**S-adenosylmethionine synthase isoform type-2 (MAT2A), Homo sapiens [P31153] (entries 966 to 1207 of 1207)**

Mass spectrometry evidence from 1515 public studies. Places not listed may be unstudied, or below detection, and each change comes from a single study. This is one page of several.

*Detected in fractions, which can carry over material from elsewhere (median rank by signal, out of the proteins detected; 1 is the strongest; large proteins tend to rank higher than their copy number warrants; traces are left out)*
trophectoderm stem cells, extracellular vesicles: rank 660 of 2300 (1 study)
HIPEC cells, extracellular vesicles (Homo sapiens with Human betaherpesvirus 5): rank 670 of 2300 (1 study)
Jurkat cells, extracellular vesicles: rank 960 of 4600 (1 study)
KE-37 cells, centrosomes: rank 780 of 3000 (1 study)
RS4;11 cells, cell surface: rank 700 of 2400 (1 study)
umbilical vein endothelial cells, mitochondria: rank 770 of 2900 (1 study)
HEK293F cells, nucleus: rank 1100 of 5100 (1 study)
SH-SY5Y cells, plasma membrane: rank 1000 of 4600 (1 study)
U2OS cells, nucleus: rank 820 of 3100 (1 study)
A549 cells, early endosomes (Homo sapiens with Influenza A virus): rank 1300 of 7400 (1 study)
brain microvascular endothelial cells, extracellular vesicles: rank 820 of 2900 (1 study)
NB-EBC1 cells, plasma membrane: rank 1100 of 5000 (1 study)
MDA-MB-231 cells, membranes: rank 1000 of 4300 (1 study)
EBV B lymphoblastoid cells, cell surface: rank 810 of 2700 (1 study)
white matter, extracellular vesicles: rank 930 of 3500 (1 study)
ASC52telo cells, extracellular vesicles: rank 1000 of 3700 (1 study)
16HBE14o- cells, microvesicles: rank 1000 of 3800 (1 study)
HEK293 cells, nucleoplasm: rank 1100 of 4000 (1 study)
SK-N-BE(2)-C cells, plasma membrane: rank 1200 of 4900 (1 study)
HEK293T cells, extracellular vesicles: rank 1100 of 4200 (1 study)
pancreatic cancer cell lines, cell surface: rank 1000 of 3600 (1 study)
LAPC-4 cells, extracellular vesicles: rank 1400 of 5600 (1 study)
iPSC-derived astrocytes, extracellular vesicles (Homo sapiens with JC polyomavirus): rank 1100 of 3600 (1 study)
NLF cells, plasma membrane: rank 1200 of 4300 (1 study)
hippocampus, RIPA buffer extract: rank 1200 of 4200 (1 study)
NBL-S cells, plasma membrane: rank 1300 of 4800 (1 study)
16HBE14o- cells, microvesicles (Homo sapiens with Mycobacteroides abscessus): rank 1300 of 4500 (1 study)
iPSC-derived cardiac fibroblast matrix, decellularized extracellular matrix: rank 1700 of 5700 (1 study)
glioblastoma cells, mitochondria-associated membranes: rank 2100 of 7500 (1 study)

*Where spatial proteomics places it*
cytosol: U2OS cells, NCI-H2009 cells, Flp-In 293 cells, HFFF2 cells, HEK293 cells, SGBS adipocytes, SGBS preadipocytes, THP-1 cells, iNeurons, iPSC-CMs, CFBE41o- cells, A549 cells

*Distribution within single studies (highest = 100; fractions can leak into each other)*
induced pluripotent stem cells 100, neural progenitor cells 79, cortical neurons 34
EBV B lymphoblastoid cells cell surface 100, BEL-1 cells cell surface 93, RS4;11 cells cell surface 58, TOM-1 cells cell surface 53, down to REH cells cell surface 35
PLB-985 cells 100, OCI-AML5 cells 93, UT-7 cells 83, SIG-M5 cells 83, down to SET-2 cells 41
KYSE-270 cells 100, SU.86.86 cells 53, TT cells 46, COR-L24 cells 44
dorsal subventricular zone 100, medial ganglionic eminence 99, lateral ganglionic eminence 96, striatum 70, down to subplate 40
MKN cells 100, HFE cells 47, NUGC cells 42
fractions of trophectoderm stem cells: whole 100, extracellular vesicles 60, nanovesicles 23
HLE cells 100, PH5CH hepatocytes 82, PLC/PRF/5 cells 80, SNU-182 cells 79, down to HepG2 cells 44
SW1990 cells 100, MIA PaCa-2 cells 82, AsPC-1 cells 75, HPAC cells 71, down to PANC-1 cells 56
HLE cells 100, PH5CM-LTb1 cells 92, PH5CH-LTm cells 92, PH5CH cells 81, down to HepG2 cells 44
PANC-1 cells 100, PANC-1 and stellate cell co-culture 85, pancreatic stellate cells 15
PANC-1 cells 100, PANC-1 and stellate cell co-culture 100, pancreatic stellate cells 41
fractions of neural stem cells: cytosol 100, whole 91, nucleus 27
MCF10A cells 100, BT-549 cells 71, MDA-MB-231 cells 48
fractions of HEK293T cells: whole 100, microsomes 74, SEC61b-positive ER membrane vesicles 54

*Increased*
BRAF-inhibitor-resistant human A375R melanoma cells selected with PLX4032 | CR-1-31-B (10 nM, 36 h) vs DMSO | 1.6× (n=4)
primary B cells isolated from human peripheral blood and cultured | EBV infection (2 days) vs uninfected | 2.4× (n=3)
primary B cells isolated from human peripheral blood and cultured | EBV infection (4 days) vs uninfected | 2.2× (n=3)
primary B cells isolated from human peripheral blood and cultured | EBV infection (7 days) vs uninfected | 1.9× (n=3)
primary B cells isolated from human peripheral blood and cultured | EBV infection (14 days) vs uninfected | 1.5× (n=3)
primary B cells isolated from human peripheral blood and cultured | EBV infection (28 days) vs uninfected | 1.3× (n=3)
high-abundance-protein-depleted serum from adult humans | COVID-19 patients vs healthy controls | 1.3× (n=7)
human Caco-2 cells | TNFa-mix vs untreated | 1.5× (n=6)
human Calu-3 cells | SARS-CoV-2 infection (24 h) vs mock | 1.7× (n=3)
human CD4+ T cells isolated from peripheral blood | anti-CD3/CD28 activation (12 h) vs unstimulated | 2.5× (n=3)
cerebrospinal fluid from human patients | subarachnoid hemorrhage vs control | 1.4× (n=4)
primary chronic lymphocytic leukemia B cells from peripheral blood of patients, cultured ex vivo | 12 h after BCR stimulation vs before stimulation | 1.6× (n=6)
primary chronic lymphocytic leukemia B cells from peripheral blood of patients, cultured ex vivo | 24 h after BCR stimulation vs before stimulation | 1.8× (n=6)
primary chronic lymphocytic leukemia B cells from peripheral blood of patients, cultured ex vivo | 48 h after BCR stimulation vs before stimulation | 2.9× (n=6)
primary chronic lymphocytic leukemia B cells from peripheral blood of patients, cultured ex vivo | 96 h after BCR stimulation vs before stimulation | 2.3× (n=6)
human CRL-1620 brain cancer cells | Plasmax vs DMEM culture medium | 2× (n=3)
culture medium of human HaCaT keratinocytes | V8 protease (24 h) vs vehicle control | 1.9× (n=5)
crude chromatin fraction of human HEK293 cells | heat shock vs control | 2.2× (n=3)
crude chromatin fraction of human HEK293 cells | heat shock followed by recovery vs control | 1.8× (n=3)
human HEK293T cells | 10-fold excess cysteine vs complete medium (24 h) | 1.7× (n=4)
human HEK293T cells | MG132 vs DMSO in complete medium | 1.8× (n=4)
human HEK293T cells | MG132 vs DMSO in cysteine-free medium | 1.6× (n=4)
immature hepatocytes (day 16 of differentiation) derived from human embryonic stem cells | HNF4A DNA-binding domain deletion vs wild type, at day 16 | 1.6× (n=4)
3D spheroids of primary human hepatocytes | serum-free substitute vs fetal bovine serum at seeding, 2 weeks culture | 1.8× (n=4)
3D spheroids of primary human hepatocytes | serum-free substitute vs fetal bovine serum at seeding, 3 weeks culture | 1.8× (n=4)
human induced pluripotent stem cells 201B7 vs human dermal fibroblasts HDF1388 in culture | iPSC 201B7 vs parental dermal fibroblasts | 2.4× (n=3)
human K029A melanoma cells | chronic BRAF-inhibitor resistant vs parental, both DMSO-treated | 1.5× (n=3)
human K029A melanoma cells | pitavastatin plus GGPP vs pitavastatin alone, in BRAF-inhibitor resistant cells | 1.4× (n=3)
monocyte-derived myeloid cells from healthy human blood donors vs monocytes from healthy human blood donors | M2 macrophages vs monocytes | 2× (n=3)
IL-2 expanded human MAIT cells isolated from blood and cultured | stimulation (anti-CD3/CD28, IL-12, IL-18, 18 h) vs IL-2 only | 1.8× (n=4)
human MDA-MB-231BR breast cancer cells | Plasmax vs DMEM culture medium | 3.8× (n=3)
human MRC-5 lung fibroblast cells | baicalein vs control, both stimulated with TGF-β1 | 1.6× (n=3)
human OV231 ovarian cancer cells | wheldone (1 µM, 24 h) vs DMSO | 1.6× (n=3)
human PaTu-8902 pancreatic cancer cells | 5 uM brequinar (7 days) vs DMSO | 1.6× (n=3)
human induced pluripotent stem cell-derived retinal pigment epithelium monolayers | 12 h after enzymatic dissociation vs undissociated monolayer | 1.4× (n=3)
human SK-N-BE2 neuroblastoma cells | VZV infection (30 h) vs uninfected | 1.5× (n=4)
in vitro stimulated primary human T cells | chronic vs acute stimulation at day 6 | 1.5× (n=3)
post-mortem middle temporal lobe grey matter from human donors | early-onset Alzheimer's disease vs age-matched cognitively unimpaired younger controls | 1.8× (n=11)
formalin-fixed paraffin-embedded testis biopsies from men with azoospermia | hypospermatogenesis vs obstructive azoospermia with normal spermatogenesis | 1.5× (n=9)
formalin-fixed paraffin-embedded testis biopsies from men with azoospermia | Sertoli cell only syndrome vs obstructive azoospermia with normal spermatogenesis | 2.2× (n=9)
human U-2 OS osteosarcoma cells | 32 °C vs 37 °C in CPSF6 knockdown cells | 1.5× (n=4)

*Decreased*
human 1BR3-hTERT immortalized fibroblasts | 6 Gy irradiation (48 h) vs untreated, in PBRM1 knockout cells | 1.5× (n=2)
human A375 melanoma cells | vemurafenib (24 h) vs untreated | 1.7× (n=3)
human A673 Ewing sarcoma cells | 3D culture vs 2D adherent culture, control shGFP cells | 1.4× (n=3)
human BE(2)-C neuroblastoma cells | metabolite adjuvants vs without adjuvants | 1.7× (n=3)
sorted CD14++CD16- classical blood monocytes of adults | ARDS vs healthy control | 1.7× (n=4)
human bone marrow mesenchymal stem cells (hBMSCs) cultured on porous Ti-6Al-4V scaffolds for 24 h | TNT10 nanotube surface vs untreated titanium scaffold | 1.7× (n=3)
human bone marrow-derived mesenchymal stromal cells expanded in culture | adipogenic differentiation (14 days) vs undifferentiated | 2.4× (n=5)
human C3A hepatocellular carcinoma cells | 3D culture vs 2D culture | 7.2× (n=3)
human cerebral organoids derived from stem cells | day 25 vs day 0 of differentiation | 1.3× (n=4)
human cerebral organoids derived from stem cells | day 120 vs day 0 of differentiation | 1.5× (n=4)
conditioned basal media from primary human coronary artery smooth muscle cells | wild-type anastellin (30 µM, 24 h) vs untreated | 2.8× (n=3)
cortical neurons differentiated from human induced pluripotent stem cells vs neural progenitor cells differentiated from human induced pluripotent stem cells | neurons vs neural progenitor cells | 2.4× (n=6)
10-week cortical organoids differentiated from human induced pluripotent stem cells vs human induced pluripotent stem cells (UCLiOO017-A-1 line) | cortical organoids (IDMA medium) vs undifferentiated iPSCs | 2.3× (n=3)
10-week cortical organoids differentiated from human induced pluripotent stem cells vs human induced pluripotent stem cells (UCLiOO017-A-1 line) | cortical organoids (BrainPhys medium) vs undifferentiated iPSCs | 2.9× (n=3)
cultured human cells | covalent PIN1 inhibitor CL71 vs DMSO | 1.3× (n=2)
human neural stem cells differentiated in culture for 14 days vs human neural stem cells in culture | 14 days of differentiation (PBS) vs undifferentiated | 1.8× (n=3)
embryoid bodies differentiated from human H9 embryonic stem cells vs human H9 embryonic stem cells | embryoid body differentiation vs undifferentiated stem cells | 1.4× (n=3)
embryoid bodies differentiated from human HS980 embryonic stem cells vs human HS980 embryonic stem cells | embryoid body differentiation vs undifferentiated stem cells | 1.5× (n=3)
esophageal epithelial biopsies from adults | eosinophilic esophagitis vs healthy control | 1.6× (n=10)
microdissected parenchymal regions of pancreas from pancreatic ductal adenocarcinoma patients | neoplastic parenchyma vs histologically healthy acinar parenchyma | 2.2× (n=9)
CD34-positive hematopoietic stem cells from mobilized peripheral blood of healthy donors, expanded in vitro | 14 days on 2D polystyrene vs day 0 | 1.8× (n=4)
CD34-positive hematopoietic stem cells from mobilized peripheral blood of healthy donors, expanded in vitro | 14 days on 3D PDMS scaffolds vs day 0 | 1.7× (n=4)
human induced pluripotent stem cells undergoing hepatogenic differentiation | day 12 of hepatogenic differentiation vs day 0 undifferentiated | 3.1× (n=4)
human induced pluripotent stem cells undergoing hepatogenic differentiation | day 12 of HC3X differentiation vs day 0 undifferentiated | 4.7× (n=4)
human induced pluripotent stem cells undergoing hepatogenic differentiation | day 20 of HC3X differentiation vs day 0 undifferentiated | 4.7× (n=4)
human HMC3 microglial cells | narciclasine (24 h) vs DMSO | 1.5× (n=3)
human HMC3 microglial cells | Torin2 (24 h) vs DMSO | 2× (n=3)
human hTERT RPE-1 retinal pigment epithelial cells | ionizing radiation-induced senescence vs proliferating cells | 2.6× (n=4)
human imBMEP-A immortalized bone marrow erythroid progenitor cells | day 7 vs day 0 of differentiation | 1.7× (n=8)
proliferative early-passage human IMR90 lung fibroblasts | DMAG-17 (3 days) vs untreated | 1.7× (n=3)
induced hepatocytes differentiated from human iPSCs in culture vs human induced pluripotent stem cells | induced hepatocytes vs iPSCs, both control | 4.7× (n=5)
human hiPSC-derived Ngn2-induced neurons vs human hiPSCs | Ngn2-induced neurons (18 days) vs hiPSCs | 4.7× (n=2)
human iPSC-derived NGN2-induced glutamatergic neurons | differentiation time point 10 vs time point 1 | 2.9× (n=2)
H9 human embryonic stem cells differentiating into induced neurons by NGN2 induction | day 4 vs day 0 of neuronal differentiation | 1.7× (n=2)
H9 human embryonic stem cells differentiating into induced neurons by NGN2 induction | day 6 vs day 0 of neuronal differentiation | 1.5× (n=2)
H9 human embryonic stem cells differentiating into induced neurons by NGN2 induction | day 8 vs day 0 of neuronal differentiation | 1.4× (n=2)
H9 human embryonic stem cells differentiating into induced neurons by NGN2 induction | day 10 vs day 0 of neuronal differentiation | 1.6× (n=2)
H9 human embryonic stem cells differentiating into induced neurons by NGN2 induction | day 12 vs day 0 of neuronal differentiation | 1.6× (n=2)
human iPSC-derived NGN2-induced glial-free excitatory neurons (igNeurons) differentiated from iPSCs | 9 days of differentiation vs undifferentiated iPSCs | 5× (n=3)
human iPSC-derived NGN2-induced glial-free excitatory neurons (igNeurons) differentiated from iPSCs | day 40 neurons vs undifferentiated iPSCs | 8.3× (n=3)
human iPSC-derived cells carrying doxycycline-inducible NGN2, cultured feeder-free | day 7 of neuronal induction vs undifferentiated iPSCs | 2.5× (n=3)
human iPSC-derived cells carrying doxycycline-inducible NGN2, cultured feeder-free | day 14 of neuronal induction vs undifferentiated iPSCs | 2.3× (n=3)
human iPSC-derived cardiomyocytes | day 60 vs day 5 of maturation, wild type | 2.7× (n=3)
human iPSC-derived cardiomyocytes | day 60 vs day 5 of maturation, cTnC D65A mutant | 1.9× (n=3)
human induced pluripotent stem cells differentiated into keratinocytes in culture | day 17 of differentiation vs day 0 | 1.7× (n=5)
human NGN3-inducible iPSC-derived neurons (NGN3m line) differentiated in culture | day 5 vs day 0 of doxycycline-induced NGN3 differentiation | 2× (n=3)
human NGN3-inducible iPSC-derived neurons (NGN3m line) differentiated in culture | day 5 vs day 3 of doxycycline-induced NGN3 differentiation | 1.7× (n=3)
human Ff-I01 iPSCs differentiated into hepatocyte-like cells in 2D culture | day 4 of differentiation vs day 0 iPSCs | 1.7× (n=2)
human Ff-I01 iPSCs differentiated into hepatocyte-like cells in 2D culture | day 7 of differentiation vs day 0 iPSCs | 2.8× (n=3)
human Ff-I01 iPSCs differentiated into hepatocyte-like cells in 2D culture | day 9 of differentiation vs day 0 iPSCs | 3× (n=3)
human Ff-I01 iPSCs differentiated into hepatocyte-like cells in 2D culture | day 11 of differentiation vs day 0 iPSCs | 3.7× (n=3); this study has 3 more such comparisons
human K029A melanoma cells | pitavastatin (24 h) vs DMSO, in BRAF-inhibitor resistant cells | 1.3× (n=3)
human K562 cells with SNORD127 gene inactivated | PMA vs untreated, in SNORD127-inactivated cells | 1.7× (n=3)
adjacent non-tumour kidney tissue from patients with chromophobe renal cell carcinoma | chromophobe renal cell carcinoma tumour vs adjacent healthy kidney tissue | 1.6× (n=10)
immortalized human KM155C25 skeletal muscle satellite cells | differentiation day 1 (24 h) vs proliferating myoblasts (day -1) | 1.3× (n=3)
immortalized human KM155C25 skeletal muscle satellite cells | differentiation day 3 (72 h) vs proliferating myoblasts (day -1) | 1.5× (n=3)
immortalized human KM155C25 skeletal muscle satellite cells | differentiation day 4 (96 h) vs proliferating myoblasts (day -1) | 1.6× (n=3)
liver tissue from patients with hepatocellular carcinoma | hepatocellular carcinoma tumor vs adjacent non-tumor tissue | 1.7× (n=124)
formalin-fixed paraffin-embedded liver tissue from patients with hepatocellular carcinoma | lymphocyte-rich hepatocellular carcinoma vs adjacent normal tissue | 1.7× (n=13)
RIPA-insoluble protein fraction of human liver tissue | severe alcohol-related hepatitis vs healthy liver | 1.9× (n=11)
human LNCaP cells | compound T (48 h) vs DMSO | 1.5× (n=3)
human LUHMES cells differentiated towards neurons in culture | day 15 of differentiation vs day 0, wild type | 3.2× (n=3)
human MCF7 breast cancer cells | STARD7 shRNA knockdown vs control shRNA | 1.6× (n=3)
human MDA-MB-231 breast cancer cells | palbociclib (7 days) vs DMSO, in serum-containing medium | 1.9× (n=2)
human MDA-MB-231 breast cancer cells | palbociclib (7 days) vs DMSO, serum-free medium for the last 24 h | 1.6× (n=3)
serum-free culture medium of human MDA-MB-231 breast cancer cells | palbociclib (7 days) vs DMSO | 1.4× (n=3)
human MDA-MB-231 breast cancer cells vs human MCF-10A breast epithelial cells | MDA-MB-231 triple-negative breast cancer cells vs non-tumorigenic MCF-10A cells | 2.1× (n=9)
human MHH-ES-1 Ewing sarcoma cells with doxycycline-inducible EWSR1-FLI1 shRNA | doxycycline-induced EWSR1-FLI1 knockdown vs untreated | 1.5× (n=3)
human MOLM-14 acute myeloid leukemia cells | 100 nM crenolanib vs DMSO control | 1.5× (n=3)
human MOLM-14 acute myeloid leukemia cells | crenolanib plus HPI-1 combination vs DMSO control | 1.5× (n=3)
in vitro polarized macrophages derived from blood monocytes of healthy donors | M1 polarization (LPS + IFN-gamma) vs M2 polarization (IL-4 + IL-13) | 1.8× (n=3)
monocyte-derived myeloid cells from healthy human blood donors | CAF-induced MDSC vs immature dendritic cells | 2.1× (n=3)
human PANC-1 pancreatic cancer cells | PRLX-93936 (500 nM, 10 h) vs DMSO | 1.6× (n=3)
formalin-fixed paraffin-embedded pancreas tissue from people | pancreatic ductal adenocarcinoma vs normal | 2.7× (n=9)
human PC3 cells | compound T (48 h) vs DMSO | 1.8× (n=3)
single human PC3 prostate cancer cells | cisplatin-induced drug-resistant cells vs parental | 1.6× (n=72)
human ReNcell neural stem cells differentiated into neurons | day 3 vs day 0 of neuronal induction, 2D culture | 1.8× (n=2)
human ReNcell neural stem cells differentiated into neurons | day 8 vs day 0 of neuronal induction, 2D culture | 2× (n=2)
human ReNcell neural stem cells differentiated into neurons | day 18 vs day 0 of neuronal induction, 2D culture | 1.8× (n=2)
human ReNcell neural stem cells differentiated into neurons | day 18 vs day 0 of neuronal induction, 3D culture | 1.4× (n=2)
human RPE1 cells arrested in G1 with palbociclib | palbociclib 6 days vs 2 days | 1.3× (n=3)
human RPE1 cells arrested in G1 with palbociclib | enlarged cells vs contact-inhibited cells, both in palbociclib for 6 days | 1.3× (n=3)
human SH-SY5Y neuroblastoma cells | retinoic acid in 10% FBS for 6 days vs undifferentiated | 2.4× (n=3)
human SH-SY5Y neuroblastoma cells | retinoic acid then retinoic acid plus TPA in 10% FBS for 6 days vs undifferentiated | 2.5× (n=3)
human SH-SY5Y neuroblastoma cells | retinoic acid in 3% FBS for 6 days vs undifferentiated | 1.6× (n=3)
human SH-SY5Y neuroblastoma cells | retinoic acid then retinoic acid plus TPA in 3% FBS for 6 days vs undifferentiated | 1.8× (n=3)
human SH-SY5Y neuroblastoma cells | differentiation for 10 days vs undifferentiated, wild type | 1.8× (n=3)
human SKOV3-IP1 ovarian cancer cells | 500 nM decitabine vs untreated | 1.9× (n=3)
patient-derived SU-DIPGXIII diffuse midline glioma cells | FB23-2 (8 µM, 24 h) vs DMSO | 1.6× (n=3)
human SW1222 colorectal cancer cells | hypoxia vs normoxia, both at pH 6.4 | 1.5× (n=3)
human SW1222 colorectal cancer cells | acidic pH 6.4 vs pH 7.4, both in hypoxia | 1.6× (n=3)
human SW620 colorectal cancer cells | oxaliplatin vs untreated, both with scramble siRNA | 3.5× (n=3)
human SW620 colorectal cancer cells | oxaliplatin vs untreated, both with OGT knockdown | 3.1× (n=3)
intact dorsal forebrain-enriched telencephalic organoids grown from human H9 embryonic stem cells | day 90 vs day 60 | 1.3× (n=3)
culture supernatant of human THP-1 cells | TNF plus cycloheximide (4 h) vs before treatment | 1.9× (n=4)
culture supernatant of human THP-1 cells | TNF plus cycloheximide (24 h) vs before treatment | 2.9× (n=4)
human U-2 OS osteosarcoma cells | CPSF6 knockdown vs non-silencing control, both at 39 °C | 1.5× (n=4)
tissue-engineered human veins | reconditioning with whole blood vs decellularized | 1.4× (n=15)

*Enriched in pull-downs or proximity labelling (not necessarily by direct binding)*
anti-FLAG pull-downs from human A549 cells | FLAG-Usp25 pull-down vs FLAG tag alone, mock infected | 2.1× (n=3)
streptavidin pull-downs of mitochondrial fractions from human cultured cells expressing TurboID (BF) fusions | NDUFA9 pull-down vs mitochondrial-targeted control, empty vector, DMSO | 2.3× (n=3)
BioID streptavidin pull-downs of BirA*-GR from human Flp-In T-REx 293 cells vs streptavidin pull-downs of BirA* control from human Flp-In T-REx 293 cells | BirA*-GR pull-down vs BirA* alone, both vehicle-treated | 6.3× (n=2)
BioID proximity-labeling pull-downs from human Flp-In T-REx 293 cells | BirA-ADAR1 p110 vs BirA-GFP, both poly(I:C) treated | quantified only in p110 poly(I:C) (n=3)
chromatin immunoprecipitates from doxycycline-induced human H9-TCF7L1 embryonic stem cells | anti-FLAG (FLAG-TCF7L1) pull-down vs IgG control | 28× (n=3)
anti-FLAG pull-downs from human HAP1 cells | HDAC1-FLAG pull-down vs control pull-down | quantified only in HDAC1-FLAG (n=3)
streptavidin pull-downs of biotinylated nuclear proteins from human HCT116 cells | RBM42-APEX2 pull-down vs parental control without APEX2, untreated | 2.7× (n=3)
streptavidin pull-downs of biotinylated nuclear proteins from human HCT116 cells | RBM42-APEX2 pull-down vs parental control without APEX2, both etoposide-treated | 2.9× (n=3)
immunoprecipitates from parental human HCT116 cells | HUWE1 pull-down vs IgG control, parental cells | 2.1× (n=3)
immunoprecipitates from human HCT116 cells with the wild-type HUWE1 cysteine re-introduced at the endogenous locus | HUWE1 pull-down vs IgG control, HUWE1-WT cells | quantified only in WT HUWE1 IP (n=3)
anti-Strep pull-downs from human HEK293 Flp-In T-REx cells inducibly expressing SH-tagged bait | SH-SZT2 pull-down (starved) vs SH-GFP pull-down | 6.9× (n=6)
anti-FLAG pull-downs from human HEK293T cells transfected with FLAG-tagged YARS1 vs anti-FLAG pull-downs from human HEK293T cells transfected with FLAG tag only | FLAG-YARS1 pull-down vs FLAG tag alone | quantified only in FLAG-YARS1 (n=3)
anti-HA pull-downs from human HEK293T cells | HA-NS1 (F103/M106, G184) pull-down vs untransfected control | 2.5× (n=4)
Strep-Tactin XT pull-downs from human HEK293T cell lysate | E6AP-Ub conjugate pull-down vs ubiquitin bait pull-down | 3× (n=3)
Strep-Tactin pull-downs from human HEK293T cells | AKAP2 pull-down vs empty vector pull-down | 3.4× (n=3)
anti-GFP pull-downs from human HEK293T cells transfected with GFP constructs | BBS6-GFP pull-down vs GFP alone | quantified only in BBS6 bait (n=4)
anti-FLAG pull-downs from human umbilical vein endothelial cells (HUVECs) transduced with adenovirus | FLAG-TAZ S89A pull-down vs GFP control pull-down | 3.2× (n=3)
anti-FLAG pull-downs from human umbilical vein endothelial cells (HUVECs) transduced with adenovirus | FLAG-YAP S127A pull-down vs GFP control pull-down | 2.2× (n=3)

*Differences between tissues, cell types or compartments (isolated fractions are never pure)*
Homo sapiens | embryonal carcinoma cells vs foreskin fibroblasts | 1.8× higher (n=3)
Homo sapiens A549 cells | late vs early endosomes, infected without amphotericin B | 1.9× higher (n=3)
extracellular vesicles isolated by density gradient from postmortem brain tissue of individuals with Alzheimer's disease | density fraction 4 (endo-lysosomal-enriched EVs) vs fraction 1 (plasma membrane-enriched EVs) | 2× lower (n=8)
extracellular vesicles isolated by density gradient from postmortem brain tissue of individuals with Alzheimer's disease | density fraction 8 vs fraction 1 | 2.3× lower (n=5)
Homo sapiens CD4+ T cells | nucleus vs cytosol, resting cells | 2.8× lower (n=3)
Homo sapiens CD4+ T cells | membrane/organelle fraction vs cytosol, resting cells | 1.9× lower (n=3)
cortical brain tissue of healthy adult humans | isolated cerebral vessels vs bulk cortical tissue | 5.4× lower (n=4)
microdissected layers of human developing neocortex | cortical plate vs ventricular zone | 3.8× lower (n=4, technical repeats)
Homo sapiens cultured cells | nucleus vs cytoplasm in mock-infected cells | 12× lower (n=4)
laser-capture microdissected formalin-fixed lung tissue from humans | fibroblastic foci vs IPF alveoli | 2.2× lower (n=12)
Homo sapiens | fibroblasts vs iPSCs | 1.4× lower (n=3)
Homo sapiens foreskin fibroblasts | nuclear vs cytoplasmic fraction, mock-infected | 13× lower (n=3)
Homo sapiens HEK293F cells | nuclear fraction vs cytoplasmic fraction | 3.2× lower (n=4)
Homo sapiens | HepG2 cells vs PH5CH hepatocytes | 1.8× lower (n=3)
Homo sapiens | Huh-7 Lunet hepatoma cells vs HEK293 cells | 1.9× lower (n=4)
Homo sapiens | KURAMOCHI vs CAOV3 cells | 1.5× lower (n=6)
Homo sapiens | liver sinusoidal endothelial cells vs hepatocytes | 3.9× higher (n=3)
Homo sapiens | MCF-7 vs HEK293 cells | 1.6× lower (n=3)
human neural stem cells | nucleus vs whole cell input | 2.9× lower (n=4)
human neural stem cells | nucleus vs cytosol | 3.5× lower (n=4)
Homo sapiens | hSYN1::dTomato+ neurons vs SOX2::EGFP+ progenitors at day 60 | 2.1× lower (n=3)
Homo sapiens | hSYN1::dTomato+ neurons vs SOX2::EGFP+ progenitors at day 90 | 2× lower (n=3)
Homo sapiens | hSYN1::dTomato+ neurons vs SOX2::EGFP+ progenitors at day 120 | 1.8× lower (n=3)
Homo sapiens | islets vs exocrine tissue, non-pregnant | 2.3× lower (n=6)
Homo sapiens | stroma vs tumor epithelium | 1.6× lower (n=15)
Homo sapiens | PC3 vs 22RV1 cells, both vehicle controls in full medium | 2× higher (n=2)
Homo sapiens | SCC-25 cells vs HSC-6 cells | 2.1× higher (n=3)
human SW480 colorectal cancer cells | small extracellular vesicles vs cell lysate | quantified only in SW480 lysate (n=3)
human SW480 colorectal cancer cells | large extracellular vesicles vs cell lysate | 5.6× lower (n=3)
human SW480 colorectal cancer cells | small membrane-bound remnants vs cell lysate | 4.7× lower (n=3)
human SW620 colorectal cancer cells | large extracellular vesicles vs cell lysate | 3.5× lower (n=3)
human SW620 colorectal cancer cells | small membrane-bound remnants vs cell lysate | 2.2× lower (n=3)
Homo sapiens trophectoderm stem cells | extruded nanovesicles vs whole cell lysate | 4.8× lower (n=5)
Homo sapiens trophectoderm stem cells | extracellular vesicles vs whole cell lysate | 1.5× lower (n=6)

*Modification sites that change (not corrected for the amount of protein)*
K234 acetylation (P31153): human HAP1 cells | HDAC3 knockout with catalytically inactive HDAC3 vs wild type | 1.5× lower (n=3)
K307 acetylation (P31153): human HAP1 cells | HDAC3 knockout with catalytically inactive HDAC3 vs wild type | 1.6× lower (n=3)
K351 ubiquitination (GlyGly-lysine) (P31153): human meningeal cells derived from primary cells, cultured in vitro | TRAF7 knockdown vs GFP shRNA control | 3.2× lower (n=3)
K53 acetylation (P31153): human HAP1 cells | HDAC3 knockout with catalytically inactive HDAC3 vs wild type | 1.6× lower (n=3)
K81 acetylation (P31153): human HAP1 cells | HDAC3 knockout with catalytically inactive HDAC3 vs wild type | 1.4× lower (n=3)
S384 phosphorylation (P31153): human MCF7 breast cancer cells | long-term estrogen-deprived (LTED) vs parental, both serum-starved and unstimulated | 7.3× higher (n=3)